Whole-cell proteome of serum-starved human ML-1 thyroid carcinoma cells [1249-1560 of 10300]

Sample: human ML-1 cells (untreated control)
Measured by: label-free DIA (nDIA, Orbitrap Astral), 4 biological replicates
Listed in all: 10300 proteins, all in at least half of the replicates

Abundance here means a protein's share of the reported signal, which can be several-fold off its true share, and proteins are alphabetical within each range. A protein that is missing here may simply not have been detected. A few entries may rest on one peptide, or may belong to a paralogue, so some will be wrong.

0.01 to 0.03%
{"gene name": "ACIN1", "description": "Apoptotic chromatin condensation inducer in the nucleus"}
{"gene name": "ACO1", "description": "Cytoplasmic aconitate hydratase"}
{"gene name": "ACOT1", "description": "Acyl-coenzyme A thioesterase 1"}
{"gene name": "ACOT13", "description": "Acyl-coenzyme A thioesterase 13"}
{"gene name": "ACTL6A", "description": "Actin-like protein 6A"}
{"gene name": "ADAR", "description": "Double-stranded RNA-specific adenosine deaminase"}
{"gene name": "ADD1", "description": "Alpha-adducin"}
{"gene name": "AGPS", "description": "Alkyldihydroxyacetonephosphate synthase, peroxisomal"}
{"gene name": "AIP", "description": "AH receptor-interacting protein"}
{"gene name": "AK3", "description": "GTP:AMP phosphotransferase AK3, mitochondrial"}
{"gene name": "AKAP12", "description": "A-kinase anchor protein 12"}
{"gene name": "AKR1C1", "description": "Aldo-keto reductase family 1 member C1"}
{"gene name": "AKR7A2", "description": "Aflatoxin B1 aldehyde reductase member 2"}
{"gene name": "ALDH1A2", "description": "Retinal dehydrogenase 2"}
{"gene name": "AP1M1", "description": "AP-1 complex subunit mu-1"}
{"gene name": "AP2S1", "description": "AP-2 complex subunit sigma"}
{"gene name": "AP3D1", "description": "AP-3 complex subunit delta-1"}
{"gene name": "ARFIP1", "description": "Arfaptin-1"}
{"gene name": "ARHGAP17", "description": "Rho GTPase-activating protein 17"}
{"gene name": "ASPH", "description": "Aspartyl/asparaginyl beta-hydroxylase"}
{"gene name": "ATP5ME", "description": "ATP synthase F(0) complex subunit e, mitochondrial"}
{"gene name": "ATP6V0A1", "description": "V-type proton ATPase 116 kDa subunit a 1"}
{"gene name": "ATP6V1B1", "description": "V-type proton ATPase subunit B, kidney isoform"}
{"gene name": "ATP6V1B2", "description": "V-type proton ATPase subunit B, brain isoform"}
{"gene name": "ATXN2L", "description": "Ataxin-2-like protein"}
{"gene name": "BAIAP2", "description": "BAR/IMD domain-containing adapter protein 2"}
{"gene name": "BCCIP", "description": "BRCA2 and CDKN1A-interacting protein"}
{"gene name": "BCL2L13", "description": "Bcl-2-like protein 13"}
{"gene name": "BOP1", "description": "Ribosome biogenesis protein BOP1"}
{"gene name": "BPNT2", "description": "Golgi-resident adenosine 3',5'-bisphosphate 3'-phosphatase"}
{"gene name": "BRIX1", "description": "Ribosome biogenesis protein BRX1 homolog"}
{"gene name": "BTF3", "description": "Transcription factor BTF3"}
{"gene name": "BTF3L4", "description": "Transcription factor BTF3 homolog 4"}
{"gene name": "BUD31", "description": "Protein BUD31 homolog"}
{"gene name": "BZW2", "description": "eIF5-mimic protein 1"}
{"gene name": "C12orf57", "description": "Protein C10"}
{"gene name": "CAPG", "description": "Macrophage-capping protein"}
{"gene name": "CASK", "description": "Peripheral plasma membrane protein CASK"}
{"gene name": "CASP3", "description": "Caspase-3"}
{"gene name": "CAST", "description": "Calpastatin"}
{"gene name": "CBX5", "description": "Chromobox protein homolog 5"}
{"gene name": "CCDC47", "description": "PAT complex subunit CCDC47"}
{"gene name": "CD81", "description": "CD81 antigen"}
{"gene name": "CD99", "description": "CD99 antigen"}
{"gene name": "CHLSN", "description": "Protein cholesin"}
{"gene name": "CIAPIN1", "description": "Anamorsin"}
{"gene name": "CISD2", "description": "CDGSH iron-sulfur domain-containing protein 2"}
{"gene name": "CKB", "description": "Creatine kinase B-type"}
{"gene name": "CLINT1", "description": "Clathrin interactor 1"}
{"gene name": "CLPTM1L", "description": "Lipid scramblase CLPTM1L"}
{"gene name": "CNOT1", "description": "CCR4-NOT transcription complex subunit 1"}
{"gene name": "COLGALT1", "description": "Procollagen galactosyltransferase 1"}
{"gene name": "COPS2", "description": "COP9 signalosome complex subunit 2"}
{"gene name": "COPS4", "description": "COP9 signalosome complex subunit 4"}
{"gene name": "COPS6", "description": "COP9 signalosome complex subunit 6"}
{"gene name": "COX6C", "description": "Cytochrome c oxidase subunit 6C"}
{"gene name": "CSDE1", "description": "Cold shock domain-containing protein E1"}
{"gene name": "CSK", "description": "Tyrosine-protein kinase CSK"}
{"gene name": "CTNNB1", "description": "Catenin beta-1"}
{"gene name": "CUL4A", "description": "Cullin-4A"}
{"gene name": "CUL4B", "description": "Cullin-4B"}
{"gene name": "CUTA", "description": "Protein CutA"}
{"gene name": "CYB5B", "description": "Cytochrome b5 type B"}
{"gene name": "CZIB", "description": "CXXC motif containing zinc binding protein"}
{"gene name": "DAZAP1", "description": "DAZ-associated protein 1"}
{"gene name": "DDX18", "description": "ATP-dependent RNA helicase DDX18"}
{"gene name": "DDX23", "description": "Probable ATP-dependent RNA helicase DDX23"}
{"gene name": "DDX42", "description": "ATP-dependent RNA helicase DDX42"}
{"gene name": "DDX47", "description": "Probable ATP-dependent RNA helicase DDX47"}
{"gene name": "DERL1", "description": "Derlin-1"}
{"gene name": "DFFA", "description": "DNA fragmentation factor subunit alpha"}
{"gene name": "DIAPH1", "description": "Protein diaphanous homolog 1"}
{"gene name": "DKC1", "description": "H/ACA ribonucleoprotein complex subunit DKC1"}
{"gene name": "DLAT", "description": "Dihydrolipoyllysine-residue acetyltransferase component of pyruvate dehydrogenase complex, mitochondrial"}
{"gene name": "DNAJA2", "description": "DnaJ homolog subfamily A member 2"}
{"gene name": "DNAJA3", "description": "DnaJ homolog subfamily A member 3, mitochondrial"}
{"gene name": "DNAJB1", "description": "DnaJ homolog subfamily B member 1"}
{"gene name": "DNAJC7", "description": "DnaJ homolog subfamily C member 7"}
{"gene name": "DNAJC8", "description": "DnaJ homolog subfamily C member 8"}
{"gene name": "DNM3", "description": "Dynamin-3"}
{"gene name": "DRG1", "description": "Developmentally-regulated GTP-binding protein 1"}
{"gene name": "DUSP23", "description": "Dual specificity protein phosphatase 23"}
{"gene name": "DUSP3", "description": "Dual specificity protein phosphatase 3"}
{"gene name": "DYNLRB1", "description": "Dynein light chain roadblock-type 1"}
{"gene name": "EBP", "description": "3-beta-hydroxysteroid-Delta(8),Delta(7)-isomerase"}
{"gene name": "EDC4", "description": "Enhancer of mRNA-decapping protein 4"}
{"gene name": "EHD1", "description": "EH domain-containing protein 1"}
{"gene name": "EHD2", "description": "EH domain-containing protein 2"}
{"gene name": "EIF4G2", "description": "Eukaryotic translation initiation factor 4 gamma 2"}
{"gene name": "ELAC2", "description": "Zinc phosphodiesterase ELAC protein 2"}
{"gene name": "EMC1", "description": "ER membrane protein complex subunit 1"}
{"gene name": "ENAH", "description": "Protein enabled homolog"}
{"gene name": "EPS15L1", "description": "Epidermal growth factor receptor substrate 15-like 1"}
{"gene name": "EPS8L2", "description": "Epidermal growth factor receptor kinase substrate 8-like protein 2"}
{"gene name": "ERO1A", "description": "ERO1-like protein alpha"}
{"gene name": "ESYT2", "description": "Extended synaptotagmin-2"}
{"gene name": "EXOSC3", "description": "Exosome complex component RRP40"}
{"gene name": "F11R", "description": "Junctional adhesion molecule A"}
{"gene name": "FAHD1", "description": "Oxaloacetate tautomerase FAHD1, mitochondrial"}
{"gene name": "FAM120A", "description": "Constitutive coactivator of PPAR-gamma-like protein 1"}
{"gene name": "FER1L4", "description": "Fer-1-like protein 4"}
{"gene name": "FERMT2", "description": "Fermitin family homolog 2"}
{"gene name": "FIS1", "description": "Mitochondrial fission 1 protein"}
{"gene name": "FKBP2", "description": "Peptidyl-prolyl cis-trans isomerase FKBP2"}
{"gene name": "FLAD1", "description": "FAD synthase"}
{"gene name": "FLII", "description": "Protein flightless-1 homolog"}
{"gene name": "FTSJ3", "description": "pre-rRNA 2'-O-ribose RNA methyltransferase FTSJ3"}
{"gene name": "FXR1", "description": "RNA-binding protein FXR1"}
{"gene name": "GALK1", "description": "Galactokinase"}
{"gene name": "GALNT2", "description": "Polypeptide N-acetylgalactosaminyltransferase 2"}
{"gene name": "GATD3", "description": "Glutamine amidotransferase-like class 1 domain-containing protein 3, mitochondrial"}
{"gene name": "GBF1", "description": "Golgi-specific brefeldin A-resistance guanine nucleotide exchange factor 1"}
{"gene name": "GGCT", "description": "Gamma-glutamylcyclotransferase"}
{"gene name": "GIPC2", "description": "PDZ domain-containing protein GIPC2"}
{"gene name": "GLG1", "description": "Golgi apparatus protein 1"}
{"gene name": "GNA11", "description": "Guanine nucleotide-binding protein subunit alpha-11"}
{"gene name": "GNAS", "description": "Guanine nucleotide-binding protein G(s) subunit alpha isoforms XLas"}
{"gene name": "GNL3", "description": "Guanine nucleotide-binding protein-like 3"}
{"gene name": "GPX8", "description": "Probable glutathione peroxidase 8"}
{"gene name": "GSN", "description": "Gelsolin"}
{"gene name": "GSTK1", "description": "Glutathione S-transferase kappa 1"}
{"gene name": "HCFC1", "description": "Host cell factor 1"}
{"gene name": "HEATR1", "description": "HEAT repeat-containing protein 1"}
{"gene name": "HLA-C", "description": "HLA class I histocompatibility antigen, C alpha chain"}
{"gene name": "HMGCL", "description": "Hydroxymethylglutaryl-CoA lyase, mitochondrial"}
{"gene name": "HNRNPUL2", "description": "Heterogeneous nuclear ribonucleoprotein U-like protein 2"}
{"gene name": "HUWE1", "description": "E3 ubiquitin-protein ligase HUWE1"}
{"gene name": "IDH3B", "description": "Isocitrate dehydrogenase [NAD] subunit beta, mitochondrial"}
{"gene name": "IFI16", "description": "Gamma-interferon-inducible protein 16"}
{"gene name": "IFT27", "description": "Intraflagellar transport protein 27 homolog"}
{"gene name": "JUP", "description": "Junction plakoglobin"}
{"gene name": "KIF5C", "description": "Kinesin heavy chain isoform 5C"}
{"gene name": "KPNA3", "description": "Importin subunit alpha-4"}
{"gene name": "LACTB2", "description": "Endoribonuclease LACTB2"}
{"gene name": "LAMTOR3", "description": "Ragulator complex protein LAMTOR3"}
{"gene name": "LAMTOR5", "description": "Ragulator complex protein LAMTOR5"}
{"gene name": "LETM1", "description": "Mitochondrial proton/calcium exchanger protein"}
{"gene name": "LIMA1", "description": "LIM domain and actin-binding protein 1"}
{"gene name": "LNPEP", "description": "Leucyl-cystinyl aminopeptidase"}
{"gene name": "LRRC40", "description": "Leucine-rich repeat-containing protein 40"}
{"gene name": "MAD2L1", "description": "Mitotic spindle assembly checkpoint protein MAD2A"}
{"gene name": "MAP1B", "description": "Microtubule-associated protein 1B"}
{"gene name": "MBOAT7", "description": "Membrane-bound acylglycerophosphatidylinositol O-acyltransferase MBOAT7"}
{"gene name": "MCCC2", "description": "Methylcrotonoyl-CoA carboxylase beta chain, mitochondrial"}
{"gene name": "MCM5", "description": "DNA replication licensing factor MCM5"}
{"gene name": "MCM7", "description": "DNA replication licensing factor MCM7"}
{"gene name": "MESD", "description": "LRP chaperone MESD"}
{"gene name": "METAP2", "description": "Methionine aminopeptidase 2"}
{"gene name": "MINPP1", "description": "Multiple inositol polyphosphate phosphatase 1"}
{"gene name": "MKI67", "description": "Proliferation marker protein Ki-67"}
{"gene name": "MMP14", "description": "Matrix metalloproteinase-14"}
{"gene name": "MOV10", "description": "Helicase MOV-10"}
{"gene name": "MPDU1", "description": "Mannose-P-dolichol utilization defect 1 protein"}
{"gene name": "MRPL19", "description": "Large ribosomal subunit protein bL19m"}
{"gene name": "MRPL37", "description": "Large ribosomal subunit protein mL37"}
{"gene name": "MRPS34", "description": "Small ribosomal subunit protein mS34"}
{"gene name": "MRPS7", "description": "Small ribosomal subunit protein uS7m"}
{"gene name": "MTCH2", "description": "Mitochondrial carrier homolog 2"}
{"gene name": "MVP", "description": "Major vault protein"}
{"gene name": "MYG1", "description": "MYG1 exonuclease"}
{"gene name": "NAT10", "description": "RNA cytidine acetyltransferase"}
{"gene name": "NAXE", "description": "NAD(P)H-hydrate epimerase"}
{"gene name": "NCKAP1", "description": "Nck-associated protein 1"}
{"gene name": "NCSTN", "description": "Nicastrin"}
{"gene name": "NDRG3", "description": "Protein NDRG3"}
{"gene name": "NDUFA2", "description": "NADH dehydrogenase [ubiquinone] 1 alpha subcomplex subunit 2"}
{"gene name": "NDUFA9", "description": "NADH dehydrogenase [ubiquinone] 1 alpha subcomplex subunit 9, mitochondrial"}
{"gene name": "NDUFAB1", "description": "Acyl carrier protein, mitochondrial"}
{"gene name": "NDUFB10", "description": "NADH dehydrogenase [ubiquinone] 1 beta subcomplex subunit 10"}
{"gene name": "NDUFS4", "description": "NADH dehydrogenase [ubiquinone] iron-sulfur protein 4, mitochondrial"}
{"gene name": "NENF", "description": "Neudesin"}
{"gene name": "NLN", "description": "Neurolysin, mitochondrial"}
{"gene name": "NOC2L", "description": "Nucleolar complex protein 2 homolog"}
{"gene name": "NQO2", "description": "Ribosyldihydronicotinamide dehydrogenase [quinone]"}
{"gene name": "NUCB1", "description": "Nucleobindin-1"}
{"gene name": "NUDCD1", "description": "NudC domain-containing protein 1"}
{"gene name": "OAS3", "description": "2'-5'-oligoadenylate synthase 3"}
{"gene name": "OCIAD1", "description": "OCIA domain-containing protein 1"}
{"gene name": "OCIAD2", "description": "OCIA domain-containing protein 2"}
{"gene name": "OGDH", "description": "2-oxoglutarate dehydrogenase complex component E1"}
{"gene name": "OSTC", "description": "Oligosaccharyltransferase complex subunit OSTC"}
{"gene name": "OSTF1", "description": "Osteoclast-stimulating factor 1"}
{"gene name": "PAK2", "description": "Serine/threonine-protein kinase PAK 2"}
{"gene name": "PAPSS1", "description": "Bifunctional 3'-phosphoadenosine 5'-phosphosulfate synthase 1"}
{"gene name": "PARD6G", "description": "Partitioning defective 6 homolog gamma"}
{"gene name": "PBXIP1", "description": "Pre-B-cell leukemia transcription factor-interacting protein 1"}
{"gene name": "PCMT1", "description": "Protein-L-isoaspartate(D-aspartate) O-methyltransferase"}
{"gene name": "PDCD10", "description": "Programmed cell death protein 10"}
{"gene name": "PDCD6IP", "description": "Programmed cell death 6-interacting protein"}
{"gene name": "PDLIM4", "description": "PDZ and LIM domain protein 4"}
{"gene name": "PDLIM7", "description": "PDZ and LIM domain protein 7"}
{"gene name": "PDXK", "description": "Pyridoxal kinase"}
{"gene name": "PFAS", "description": "Phosphoribosylformylglycinamidine synthase"}
{"gene name": "PGM1", "description": "Phosphoglucomutase-1"}
{"gene name": "PHF5A", "description": "PHD finger-like domain-containing protein 5A"}
{"gene name": "PIN1", "description": "Peptidyl-prolyl cis-trans isomerase NIMA-interacting 1"}
{"gene name": "PLP2", "description": "Proteolipid protein 2"}
{"gene name": "PMVK", "description": "Phosphomevalonate kinase"}
{"gene name": "POLR2E", "description": "DNA-directed RNA polymerases I, II, and III subunit RPABC1"}
{"gene name": "POR", "description": "NADPH--cytochrome P450 reductase"}
{"gene name": "PPAT", "description": "Amidophosphoribosyltransferase"}
{"gene name": "PPID", "description": "Peptidyl-prolyl cis-trans isomerase D"}
{"gene name": "PPIH", "description": "Peptidyl-prolyl cis-trans isomerase H"}
{"gene name": "PPP1CB", "description": "Serine/threonine-protein phosphatase PP1-beta catalytic subunit"}
{"gene name": "PPP1R12A", "description": "Protein phosphatase 1 regulatory subunit 12A"}
{"gene name": "PPP1R7", "description": "Protein phosphatase 1 regulatory subunit 7"}
{"gene name": "PPP2R2A", "description": "Serine/threonine-protein phosphatase 2A 55 kDa regulatory subunit B alpha isoform"}
{"gene name": "PPT1", "description": "Palmitoyl-protein thioesterase 1"}
{"gene name": "PRKACA", "description": "cAMP-dependent protein kinase catalytic subunit alpha"}
{"gene name": "PRKACB", "description": "cAMP-dependent protein kinase catalytic subunit beta"}
{"gene name": "PRKAR2A", "description": "cAMP-dependent protein kinase type II-alpha regulatory subunit"}
{"gene name": "PRPF40A", "description": "Pre-mRNA-processing factor 40 homolog A"}
{"gene name": "PRPSAP1", "description": "Phosphoribosyl pyrophosphate synthase-associated protein 1"}
{"gene name": "PRXL2A", "description": "Peroxiredoxin-like 2A"}
{"gene name": "PSIP1", "description": "PC4 and SFRS1-interacting protein"}
{"gene name": "PTBP2", "description": "Polypyrimidine tract-binding protein 2"}
{"gene name": "PTGES2", "description": "Prostaglandin E synthase 2"}
{"gene name": "PYCR2", "description": "Pyrroline-5-carboxylate reductase 2"}
{"gene name": "QKI", "description": "KH domain-containing RNA-binding protein QKI"}
{"gene name": "RAB13", "description": "Ras-related protein Rab-13"}
{"gene name": "RAB3D", "description": "Ras-related protein Rab-3D"}
{"gene name": "RAB5B", "description": "Ras-related protein Rab-5B"}
{"gene name": "RAB6A", "description": "Ras-related protein Rab-6A"}
{"gene name": "RAD23A", "description": "UV excision repair protein RAD23 homolog A"}
{"gene name": "RAP1A", "description": "Ras-related protein Rap-1A"}
{"gene name": "RAP1GDS1", "description": "Rap1 GTPase-GDP dissociation stimulator 1"}
{"gene name": "RBM25", "description": "RNA-binding protein 25"}
{"gene name": "RBM39", "description": "RNA-binding protein 39"}
{"gene name": "RBM4", "description": "RNA-binding protein 4"}
{"gene name": "RBP1", "description": "Retinol-binding protein 1"}
{"gene name": "RER1", "description": "Protein RER1"}
{"gene name": "RFC2", "description": "Replication factor C subunit 2"}
{"gene name": "RMDN1", "description": "Regulator of microtubule dynamics protein 1"}
{"gene name": "RPA3", "description": "Replication protein A 14 kDa subunit"}
{"gene name": "RPF2", "description": "Ribosome production factor 2 homolog"}
{"gene name": "RPL36A", "description": "Large ribosomal subunit protein eL42"}
{"gene name": "RPRD1B", "description": "Regulation of nuclear pre-mRNA domain-containing protein 1B"}
{"gene name": "RRP12", "description": "RRP12-like protein"}
{"gene name": "RTN3", "description": "Reticulon-3"}
{"gene name": "SAE1", "description": "SUMO-activating enzyme subunit 1"}
{"gene name": "SAMM50", "description": "Sorting and assembly machinery component 50 homolog"}
{"gene name": "SDF4", "description": "45 kDa calcium-binding protein"}
{"gene name": "SEC23IP", "description": "SEC23-interacting protein"}
{"gene name": "SEC61A2", "description": "Protein transport protein Sec61 subunit alpha isoform 2"}
{"gene name": "SELENBP1", "description": "Methanethiol oxidase"}
{"gene name": "SFXN3", "description": "Sideroflexin-3"}
{"gene name": "SGTA", "description": "Small glutamine-rich tetratricopeptide repeat-containing protein alpha"}
{"gene name": "SLC16A3", "description": "Monocarboxylate transporter 4"}
{"gene name": "SLC35B2", "description": "Adenosine 3'-phospho 5'-phosphosulfate transporter 1"}
{"gene name": "SLC4A7", "description": "Sodium bicarbonate cotransporter 3"}
{"gene name": "SLC7A5", "description": "Large neutral amino acids transporter small subunit 1"}
{"gene name": "SMARCA5", "description": "SWI/SNF-related matrix-associated actin-dependent regulator of chromatin subfamily A member 5"}
{"gene name": "SMARCB1", "description": "SWI/SNF-related matrix-associated actin-dependent regulator of chromatin subfamily B member 1"}
{"gene name": "SNRNP200", "description": "U5 small nuclear ribonucleoprotein 200 kDa helicase"}
{"gene name": "SNRNP40", "description": "U5 small nuclear ribonucleoprotein 40 kDa protein"}
{"gene name": "SNTB2", "description": "Beta-2-syntrophin"}
{"gene name": "SNX3", "description": "Sorting nexin-3"}
{"gene name": "SNX5", "description": "Sorting nexin-5"}
{"gene name": "SPARC", "description": "SPARC"}
{"gene name": "SPCS3", "description": "Signal peptidase complex subunit 3"}
{"gene name": "SQSTM1", "description": "Sequestosome-1"}
{"gene name": "SRSF10", "description": "Serine/arginine-rich splicing factor 10"}
{"gene name": "STAT3", "description": "Signal transducer and activator of transcription 3"}
{"gene name": "STK24", "description": "Serine/threonine-protein kinase 24"}
{"gene name": "SYNE1", "description": "Nesprin-1"}
{"gene name": "TBL1XR1", "description": "F-box-like/WD repeat-containing protein TBL1XR1"}
{"gene name": "TCEA1", "description": "Transcription elongation factor A protein 1"}
{"gene name": "TCOF1", "description": "Treacle protein"}
{"gene name": "THUMPD1", "description": "THUMP domain-containing protein 1"}
{"gene name": "TJP1", "description": "Tight junction protein 1"}
{"gene name": "TM9SF2", "description": "Transmembrane 9 superfamily member 2"}
{"gene name": "TMED2", "description": "Transmembrane emp24 domain-containing protein 2"}
{"gene name": "TMOD3", "description": "Tropomodulin-3"}
{"gene name": "TNKS1BP1", "description": "182 kDa tankyrase-1-binding protein"}
{"gene name": "TNPO3", "description": "Transportin-3"}
{"gene name": "TOP2B", "description": "DNA topoisomerase 2-beta"}
{"gene name": "TOR1AIP1", "description": "Torsin-1A-interacting protein 1"}
{"gene name": "TP53BP1", "description": "TP53-binding protein 1"}
{"gene name": "TPP1", "description": "Tripeptidyl-peptidase 1"}
{"gene name": "TPR", "description": "Nucleoprotein TPR"}
{"gene name": "TRA2A", "description": "Transformer-2 protein homolog alpha"}
{"gene name": "TRMT10C", "description": "tRNA methyltransferase 10 homolog C"}
{"gene name": "TSNAX", "description": "Translin-associated protein X"}
{"gene name": "TTLL12", "description": "Tubulin--tyrosine ligase-like protein 12"}
{"gene name": "TXLNA", "description": "Alpha-taxilin"}
{"gene name": "TXN2", "description": "Thioredoxin, mitochondrial"}
{"gene name": "UAP1", "description": "UDP-N-acetylhexosamine pyrophosphorylase"}
{"gene name": "UBA6", "description": "Ubiquitin-like modifier-activating enzyme 6"}
{"gene name": "UBE2O", "description": "(E3-independent) E2 ubiquitin-conjugating enzyme"}
{"gene name": "UBE2V2", "description": "Ubiquitin-conjugating enzyme E2 variant 2"}
{"gene name": "UBL5", "description": "Ubiquitin-like protein 5"}
{"gene name": "UBLCP1", "description": "Ubiquitin-like domain-containing CTD phosphatase 1"}
{"gene name": "UBQLN4", "description": "Ubiquilin-4"}
{"gene name": "UBR4", "description": "E3 ubiquitin-protein ligase UBR4"}
{"gene name": "UBTF", "description": "Nucleolar transcription factor 1"}
{"gene name": "UFL1", "description": "E3 UFM1-protein ligase 1"}
{"gene name": "UFM1", "description": "Ubiquitin-fold modifier 1"}
{"gene name": "UNC45A", "description": "Protein unc-45 homolog A"}
{"gene name": "UPF1", "description": "Regulator of nonsense transcripts 1"}
{"gene name": "UQCRB", "description": "Cytochrome b-c1 complex subunit 7"}
{"gene name": "UQCRQ", "description": "Cytochrome b-c1 complex subunit 8"}
{"gene name": "UROD", "description": "Uroporphyrinogen decarboxylase"}
{"gene name": "VAMP3", "description": "Vesicle-associated membrane protein 3"}
{"gene name": "VKORC1L1", "description": "Vitamin K epoxide reductase complex subunit 1-like protein 1"}
{"gene name": "WASHC5", "description": "WASH complex subunit 5"}
{"gene name": "WBP11", "description": "WW domain-binding protein 11"}
{"gene name": "WDR12", "description": "Ribosome biogenesis protein WDR12"}
{"gene name": "XPO5", "description": "Exportin-5"}
{"gene name": "XPO7", "description": "Exportin-7"}
{"gene name": "XPOT", "description": "Exportin-T"}
{"gene name": "YKT6", "description": "Synaptobrevin homolog YKT6"}
{"gene name": "ZMPSTE24", "description": "CAAX prenyl protease 1 homolog"}